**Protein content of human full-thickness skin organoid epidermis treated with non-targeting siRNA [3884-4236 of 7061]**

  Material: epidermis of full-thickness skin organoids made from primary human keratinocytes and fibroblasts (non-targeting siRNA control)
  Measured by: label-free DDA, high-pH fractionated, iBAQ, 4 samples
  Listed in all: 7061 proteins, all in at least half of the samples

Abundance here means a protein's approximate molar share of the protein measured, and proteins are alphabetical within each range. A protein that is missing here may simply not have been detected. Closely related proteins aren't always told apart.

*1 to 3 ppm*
  ABCB8 (Mitochondrial potassium channel ATP-binding subunit)
  ACP2 (Lysosomal acid phosphatase)
  ADO (2-aminoethanethiol dioxygenase)
  ADSS1 (Adenylosuccinate synthetase isozyme 1)
  AFTPH (Aftiphilin)
  AGFG2 (Arf-GAP domain and FG repeat-containing protein 2)
  AGO2 (Protein argonaute-2)
  AGRN (Agrin)
  AMACR (Alpha-methylacyl-CoA racemase)
  ANAPC7 (Anaphase-promoting complex subunit 7)
  ANKRD28 (Serine/threonine-protein phosphatase 6 regulatory ankyrin repeat subunit A)
  ANKRD49 (Ankyrin repeat domain-containing protein 49)
  ANKS1A (Ankyrin repeat and SAM domain-containing protein 1A)
  ANXA6 (Annexin A6)
  APOL2 (Apolipoprotein L2)
  ARHGEF35 (Rho guanine nucleotide exchange factor 35)
  ARHGEF4 (Rho guanine nucleotide exchange factor 4)
  ARRDC1 (Arrestin domain-containing protein 1)
  ASAP3 (Arf-GAP with SH3 domain, ANK repeat and PH domain-containing protein 3)
  ASB6 (Ankyrin repeat and SOCS box protein 6)
  ASB9 (Ankyrin repeat and SOCS box protein 9)
  ASMTL (Probable bifunctional dTTP/UTP pyrophosphatase/methyltransferase protein)
  ASPSCR1 (Tether containing UBX domain for GLUT4)
  ATE1 (Arginyl-tRNA--protein transferase 1)
  ATG101 (Autophagy-related protein 101)
  ATP13A2 (Polyamine-transporting ATPase 13A2)
  ATP8B1 (Phospholipid-transporting ATPase IC)
  ATP9A (Probable phospholipid-transporting ATPase IIA)
  AUH (Methylglutaconyl-CoA hydratase, mitochondrial)
  AVEN (Cell death regulator Aven)
  BCKDK (Branched-chain alpha-ketoacid dehydrogenase kinase)
  Bcl7b (B-cell CLL/lymphoma 7 protein family member B)
  BIRC6 (Dual E2 ubiquitin-conjugating enzyme/E3 ubiquitin-protein ligase BIRC6)
  BPNT2 (Golgi-resident adenosine 3',5'-bisphosphate 3'-phosphatase)
  C11orf68 (UPF0696 protein C11orf68)
  C17orf75 (Protein Njmu-R1)
  C8orf33 (UPF0488 protein C8orf33)
  CASTOR2 (Cytosolic arginine sensor for mTORC1 subunit 2)
  CBX1 (Chromobox protein homolog 1)
  CCDC137 (Coiled-coil domain-containing protein 137)
  CCDC186 (Coiled-coil domain-containing protein 186)
  CCNK (Cyclin-K)
  CD2BP2 (CD2 antigen cytoplasmic tail-binding protein 2)
  CDC23 (Cell division cycle protein 23 homolog)
  CDC26 (Anaphase-promoting complex subunit CDC26)
  CDC42EP5 (Cdc42 effector protein 5)
  CDK11A/CDK11B (Cyclin-dependent kinase 11A)
  CDK2 (Cyclin-dependent kinase 2)
  CEACAM6 (Cell adhesion molecule CEACAM6)
  CEBPZ (CCAAT/enhancer-binding protein zeta)
  CHUK (Inhibitor of nuclear factor kappa-B kinase subunit alpha)
  CIAO2A (Cytosolic iron-sulfur assembly component 2A)
  CLCC1 (Chloride channel CLIC-like protein 1)
  CLCN3 (H(+)/Cl(-) exchange transporter 3)
  CLIP4 (CAP-Gly domain-containing linker protein 4)
  CNKSR1 (Connector enhancer of kinase suppressor of ras 1)
  CNOT11 (CCR4-NOT transcription complex subunit 11)
  COG3 (Conserved oligomeric Golgi complex subunit 3)
  COG6 (Conserved oligomeric Golgi complex subunit 6)
  COPS7B (COP9 signalosome complex subunit 7b)
  COQ9 (Ubiquinone biosynthesis protein COQ9, mitochondrial)
  CRBN (Protein cereblon)
  CRISP3 (Cysteine-rich secretory protein 3)
  CRYZL1 (Quinone oxidoreductase-like protein 1)
  CSTF3 (Cleavage stimulation factor subunit 3)
  CYB561 (Transmembrane ascorbate-dependent reductase CYB561)
  CYBC1 (Cytochrome b-245 chaperone 1)
  CYHR1 (Cysteine and histidine-rich protein 1)
  DBR1 (Lariat debranching enzyme)
  DCAF13 (DDB1- and CUL4-associated factor 13)
  DCAKD (Dephospho-CoA kinase domain-containing protein)
  DDAH1 (N(G),N(G)-dimethylarginine dimethylaminohydrolase 1)
  DDX47 (Probable ATP-dependent RNA helicase DDX47)
  DDX50 (ATP-dependent RNA helicase DDX50)
  DDX51 (ATP-dependent RNA helicase DDX51)
  DDX56 (Probable ATP-dependent RNA helicase DDX56)
  DENND4C (DENN domain-containing protein 4C)
  DHX30 (ATP-dependent RNA helicase DHX30)
  DICER1 (Endoribonuclease Dicer)
  DIPK2A (Divergent protein kinase domain 2A)
  DNAAF10 (Dynein axonemal assembly factor 10)
  DNAJB6 (DnaJ homolog subfamily B member 6)
  DNAJC17 (DnaJ homolog subfamily C member 17)
  EFCAB14 (EF-hand calcium-binding domain-containing protein 14)
  EFNB1 (Ephrin-B1)
  EFNB2 (Ephrin-B2)
  EHBP1L1 (EH domain-binding protein 1-like protein 1)
  EIF4G3 (Eukaryotic translation initiation factor 4 gamma 3)
  EMG1 (Ribosomal RNA small subunit methyltransferase NEP1)
  ENDOG (Endonuclease G, mitochondrial)
  ENO2 (Gamma-enolase)
  EOGT (EGF domain-specific O-linked N-acetylglucosamine transferase)
  ESPN (Espin)
  EXOSC10 (Exosome complex component 10)
  EXOSC3 (Exosome complex component RRP40)
  FAF1 (FAS-associated factor 1)
  FAM3A (Protein FAM3A)
  FAM3D (Protein FAM3D)
  FBXL8 (F-box/LRR-repeat protein 8)
  FBXO30 (F-box only protein 30)
  FDX2 (Ferredoxin-2, mitochondrial)
  FGD4 (FYVE, RhoGEF and PH domain-containing protein 4)
  FHIP2A (FHF complex subunit HOOK interacting protein 2A)
  FLRT3 (Leucine-rich repeat transmembrane protein FLRT3)
  FLYWCH2 (FLYWCH family member 2)
  FMNL2 (Formin-like protein 2)
  FMR1 (Fragile X messenger ribonucleoprotein 1)
  FOSL2 (Fos-related antigen 2)
  FRMD6 (FERM domain-containing protein 6)
  GALNT1 (Polypeptide N-acetylgalactosaminyltransferase 1)
  GATAD2B (Transcriptional repressor p66-beta)
  GATC (Glutamyl-tRNA(Gln) amidotransferase subunit C, mitochondrial)
  GBP7 (Guanylate-binding protein 7)
  GDAP1 (Ganglioside-induced differentiation-associated protein 1)
  GDPGP1 (GDP-D-glucose phosphorylase 1)
  GEMIN7 (Gem-associated protein 7)
  GIGYF2 (GRB10-interacting GYF protein 2)
  GNAQ (Guanine nucleotide-binding protein G(q) subunit alpha)
  GNG10/DNAJC25 (Guanine nucleotide-binding protein G(I)/G(S)/G(O) subunit gamma-10)
  GOLGA3 (Golgin subfamily A member 3)
  GPKOW (G-patch domain and KOW motifs-containing protein)
  GPX3 (Glutathione peroxidase 3)
  GSTM3 (Glutathione S-transferase Mu 3)
  HCFC1 (Host cell factor 1)
  HEATR3 (HEAT repeat-containing protein 3)
  HEMK2 (Methyltransferase HEMK2)
  HMGXB4 (HMG domain-containing protein 4)
  HNMT (Histamine N-methyltransferase)
  HOMER1 (Homer protein homolog 1)
  HPSE (Heparanase)
  ID1 (DNA-binding protein inhibitor ID-1)
  IFT25 (Intraflagellar transport protein 25 homolog)
  IGFL3 (Insulin growth factor-like family member 3)
  IMPDH1 (Inosine-5'-monophosphate dehydrogenase 1)
  INPP5K (Inositol polyphosphate 5-phosphatase K)
  IPO11 (Importin-11)
  ITGB5 (Integrin beta-5)
  ITPR2 (Inositol 1,4,5-trisphosphate-gated calcium channel ITPR2)
  ITSN2 (Intersectin-2)
  IVNS1ABP (Influenza virus NS1A-binding protein)
  IWS1 (Protein IWS1 homolog)
  KATNA1 (Katanin p60 ATPase-containing subunit A1)
  KATNIP (Katanin-interacting protein)
  KCNK6 (Potassium channel subfamily K member 6)
  KIAA2013 (Uncharacterized protein KIAA2013)
  KIF1C (Kinesin-like protein KIF1C)
  KLC2 (Kinesin light chain 2)
  KPLCE (Protein KPLCE)
  KRT18 (Keratin, type I cytoskeletal 18)
  KRT24 (Keratin, type I cytoskeletal 24)
  KYAT1 (Kynurenine--oxoglutarate transaminase 1)
  LARP4 (La-related protein 4)
  LIPA (Lysosomal acid lipase/cholesteryl ester hydrolase)
  LONP2 (Lon protease homolog 2, peroxisomal)
  LPIN3 (Phosphatidate phosphatase LPIN3)
  LRRC8A (Volume-regulated anion channel subunit LRRC8A)
  LRRC8E (Volume-regulated anion channel subunit LRRC8E)
  LSR (Lipolysis-stimulated lipoprotein receptor)
  LYSMD2 (LysM and putative peptidoglycan-binding domain-containing protein 2)
  MACC1 (Metastasis-associated in colon cancer protein 1)
  MAGED2 (Melanoma-associated antigen D2)
  MAIP1 (m-AAA protease-interacting protein 1, mitochondrial)
  MAP2 (Microtubule-associated protein 2)
  MARK3 (MAP/microtubule affinity-regulating kinase 3)
  MCFD2 (Multiple coagulation factor deficiency protein 2)
  MCL1 (Induced myeloid leukemia cell differentiation protein Mcl-1)
  MED18 (Mediator of RNA polymerase II transcription subunit 18)
  METTL3 (N(6)-adenosine-methyltransferase catalytic subunit METTL3)
  MFSD6 (Major facilitator superfamily domain-containing protein 6)
  MGRN1 (E3 ubiquitin-protein ligase MGRN1)
  MIOS (GATOR2 complex protein MIOS)
  MLKL (Mixed lineage kinase domain-like protein)
  MOSPD2 (Motile sperm domain-containing protein 2)
  MRFAP1 (MORF4 family-associated protein 1)
  MRPL10 (Large ribosomal subunit protein uL10m)
  MRPL22 (Large ribosomal subunit protein uL22m)
  MSH2 (DNA mismatch repair protein Msh2)
  MTMR9 (Myotubularin-related protein 9)
  MTPAP (Poly(A) RNA polymerase, mitochondrial)
  MYCBP2 (E3 ubiquitin-protein ligase MYCBP2)
  MYO19 (Unconventional myosin-XIX)
  MYO9B (Unconventional myosin-IXb)
  NAA30 (N-alpha-acetyltransferase 30)
  NACC1 (Nucleus accumbens-associated protein 1)
  NADK2 (NAD kinase 2, mitochondrial)
  NARS2 (Asparaginyl-tRNA synthetase)
  NCEH1 (Neutral cholesterol ester hydrolase 1)
  NCOA5 (Nuclear receptor coactivator 5)
  NDUFA1 (NADH dehydrogenase [ubiquinone] 1 alpha subcomplex subunit 1)
  NDUFAF4 (NADH dehydrogenase [ubiquinone] 1 alpha subcomplex assembly factor 4)
  NDUFAF7 (Protein arginine methyltransferase NDUFAF7, mitochondrial)
  NEMF (Ribosome quality control complex subunit NEMF)
  NENF (Neudesin)
  NEU1 (Sialidase-1)
  NFKBIB (NF-kappa-B inhibitor beta)
  NIBAN1 (Protein Niban 1)
  NISCH (Nischarin)
  NLE1 (Notchless protein homolog 1)
  NMI (N-myc-interactor)
  NOB1 (RNA-binding protein NOB1)
  NOC4L (Nucleolar complex protein 4 homolog)
  NOLC1 (Nucleolar and coiled-body phosphoprotein 1)
  NOP53 (Ribosome biogenesis protein NOP53)
  NR2C2AP (Nuclear receptor 2C2-associated protein)
  NRBF2 (Nuclear receptor-binding factor 2)
  NRBP2 (Nuclear receptor-binding protein 2)
  NUDT15 (Nucleotide triphosphate diphosphatase NUDT15)
  NUDT16 (U8 snoRNA-decapping enzyme)
  OCRL (Inositol polyphosphate 5-phosphatase OCRL)
  ORMDL3 (ORM1-like protein 3)
  OS9 (Protein OS-9)
  PARP14 (Protein mono-ADP-ribosyltransferase PARP14)
  PCID2 (PCI domain-containing protein 2)
  PDHX (Pyruvate dehydrogenase protein X component, mitochondrial)
  PDRG1 (p53 and DNA damage-regulated protein 1)
  PEX14 (Peroxisomal membrane protein PEX14)
  PHKB (Phosphorylase b kinase regulatory subunit beta)
  PHKG2 (Phosphorylase b kinase gamma catalytic chain, liver/testis isoform)
  PI4KA (Phosphatidylinositol 4-kinase alpha)
  PIK3C3 (Phosphatidylinositol 3-kinase catalytic subunit type 3)
  PIP4K2B (Phosphatidylinositol 5-phosphate 4-kinase type-2 beta)
  PISD (Phosphatidylserine decarboxylase proenzyme, mitochondrial)
  PLAU (Urokinase-type plasminogen activator)
  PLCH2 (1-phosphatidylinositol 4,5-bisphosphate phosphodiesterase eta-2)
  PLEK2 (Pleckstrin-2)
  PLRG1 (Pleiotropic regulator 1)
  PLS1 (Plastin-1)
  PLSCR3 (Phospholipid scramblase 3)
  PNO1 (RNA-binding protein PNO1)
  PNPLA2 (Patatin-like phospholipase domain-containing protein 2)
  POLB (DNA polymerase beta)
  PPAT (Amidophosphoribosyltransferase)
  PPP6R1 (Serine/threonine-protein phosphatase 6 regulatory subunit 1)
  PPP6R3 (Serine/threonine-protein phosphatase 6 regulatory subunit 3)
  PQBP1 (Polyglutamine-binding protein 1)
  PRCC (Proline-rich protein PRCC)
  PRKACB (cAMP-dependent protein kinase catalytic subunit beta)
  PRKCZ (Protein kinase C zeta type)
  PRRC2C (Protein PRRC2C)
  PRSS22 (Brain-specific serine protease 4)
  PSME3IP1 (PSME3-interacting protein)
  PTPRA (Receptor-type tyrosine-protein phosphatase alpha)
  PTS (6-pyruvoyl tetrahydrobiopterin synthase)
  RAB8B (Ras-related protein Rab-8B)
  RAD23A (UV excision repair protein RAD23 homolog A)
  RAI14 (Ankycorbin)
  RALBP1 (RalA-binding protein 1)
  RALGPS2 (Ras-specific guanine nucleotide-releasing factor RalGPS2)
  RANBP10 (Ran-binding protein 10)
  RAPGEFL1 (Rap guanine nucleotide exchange factor-like 1)
  RBM10 (RNA-binding protein 10)
  RBM28 (RNA-binding protein 28)
  RCOR1 (REST corepressor 1)
  RFTN1 (Raftlin)
  RGS10 (Regulator of G-protein signaling 10)
  RGS12 (Regulator of G-protein signaling 12)
  RHBDF2 (Inactive rhomboid protein 2)
  RHOB (Rho-related GTP-binding protein RhoB)
  RMC1 (Regulator of MON1-CCZ1 complex)
  RNF185 (E3 ubiquitin-protein ligase RNF185)
  RNF213 (E3 ubiquitin-protein ligase RNF213)
  RNF25 (E3 ubiquitin-protein ligase RNF25)
  RPAP3 (RNA polymerase II-associated protein 3)
  RPP14 (Ribonuclease P protein subunit p14)
  RPP21 (Ribonuclease P protein subunit p21)
  RPS6KA4 (Ribosomal protein S6 kinase alpha-4)
  RPTN (Repetin)
  RRM2B (Ribonucleoside-diphosphate reductase subunit M2 B)
  RRP1B (Ribosomal RNA processing protein 1 homolog B)
  RRP8 (Ribosomal RNA-processing protein 8)
  SCCPDH (Saccharopine dehydrogenase-like oxidoreductase)
  SELENOO (Protein adenylyltransferase SelO, mitochondrial)
  Selenot (Thioredoxin reductase-like selenoprotein T)
  SENP3 (Sentrin-specific protease 3)
  SEPTIN6 (Septin-6)
  SIRT5 (NAD-dependent protein deacylase sirtuin-5, mitochondrial)
  SLC12A6 (Solute carrier family 12 member 6)
  SLC12A9 (Solute carrier family 12 member 9)
  SLC25A17 (Peroxisomal membrane protein PMP34)
  SLC2A9 (Solute carrier family 2, facilitated glucose transporter member 9)
  SLC30A1 (Proton-coupled zinc antiporter SLC30A1)
  SMCHD1 (Structural maintenance of chromosomes flexible hinge domain-containing protein 1)
  SMPD3 (Sphingomyelin phosphodiesterase 3)
  SNRPB2 (U2 small nuclear ribonucleoprotein B'')
  SNX17 (Sorting nexin-17)
  SOWAHC (Ankyrin repeat domain-containing protein SOWAHC)
  SPRR2E (Small proline-rich protein 2E)
  SPRYD3 (SPRY domain-containing protein 3)
  SSNA1 (Microtubule nucleation factor SSNA1)
  STAM2 (Signal transducing adapter molecule 2)
  STEAP3 (Metalloreductase STEAP3)
  STK11IP (Serine/threonine-protein kinase 11-interacting protein)
  STK4 (Serine/threonine-protein kinase 4)
  STN1 (CST complex subunit STN1)
  STX10 (Syntaxin-10)
  SUPV3L1 (ATP-dependent RNA helicase SUPV3L1, mitochondrial)
  SURF6 (Surfeit locus protein 6)
  SYK (Tyrosine-protein kinase SYK)
  SYMPK (Symplekin)
  TAF10 (Transcription initiation factor TFIID subunit 10)
  TAF15 (TATA-binding protein-associated factor 2N)
  TAF7 (Transcription initiation factor TFIID subunit 7)
  TAOK1 (Serine/threonine-protein kinase TAO1)
  TBC1D13 (TBC1 domain family member 13)
  TBC1D4 (TBC1 domain family member 4)
  TBPL1 (TATA box-binding protein-like 1)
  TCIRG1 (V-type proton ATPase 116 kDa subunit a 3)
  TCOF1 (Treacle protein)
  TCP11L1 (T-complex protein 11-like protein 1)
  TGFBRAP1 (Transforming growth factor-beta receptor-associated protein 1)
  TGOLN2 (Trans-Golgi network integral membrane protein 2)
  TIAM1 (Rho guanine nucleotide exchange factor TIAM1)
  TIMMDC1 (Complex I assembly factor TIMMDC1, mitochondrial)
  TK2 (Thymidine kinase 2, mitochondrial)
  TMEM59 (Transmembrane protein 59)
  TMPRSS11B (Transmembrane protease serine 11B)
  TOR1AIP2 (Torsin-1A-interacting protein 2)
  TOR4A (Torsin-4A)
  TRAF6 (TNF receptor-associated factor 6)
  TRAFD1 (TRAF-type zinc finger domain-containing protein 1)
  TRAPPC12 (Trafficking protein particle complex subunit 12)
  TRIM22 (E3 ubiquitin-protein ligase TRIM22)
  TRIM4 (E3 ubiquitin-protein ligase TRIM4)
  TRIM56 (E3 ubiquitin-protein ligase TRIM56)
  TRIP13 (Pachytene checkpoint protein 2 homolog)
  TSEN34 (tRNA-splicing endonuclease subunit Sen34)
  TTC27 (Tetratricopeptide repeat protein 27)
  TTC38 (Tetratricopeptide repeat protein 38)
  TUBGCP2 (Gamma-tubulin complex component 2)
  UBALD2 (UBA-like domain-containing protein 2)
  UBE2F (NEDD8-conjugating enzyme UBE2F)
  UBL3 (Ubiquitin-like protein 3)
  UBTD1 (Ubiquitin domain-containing protein 1)
  UBXN2A (UBX domain-containing protein 2A)
  UCKL1 (Uridine-cytidine kinase-like 1)
  UGCG (Ceramide glucosyltransferase)
  URI1 (Unconventional prefoldin RPB5 interactor 1)
  UTRN (Utrophin)
  VCPIP1 (Deubiquitinating protein VCPIP1)
  WBP11 (WW domain-binding protein 11)
  WDR12 (Ribosome biogenesis protein WDR12)
  WDR43 (WD repeat-containing protein 43)
  WDR46 (WD repeat-containing protein 46)
  WDR91 (WD repeat-containing protein 91)
  WIPF2 (WAS/WASL-interacting protein family member 2)
  XRN1 (5'-3' exoribonuclease 1)
  YBEY (Endoribonuclease YbeY)
  YIPF4 (Protein YIPF4)
  ZDHHC13 (Palmitoyltransferase ZDHHC13)
  ZDHHC3 (Palmitoyltransferase ZDHHC3)
  ZNF326 (DBIRD complex subunit ZNF326)
  ZNF593 (Zinc finger protein 593)
  ZRANB2 (Zinc finger Ran-binding domain-containing protein 2)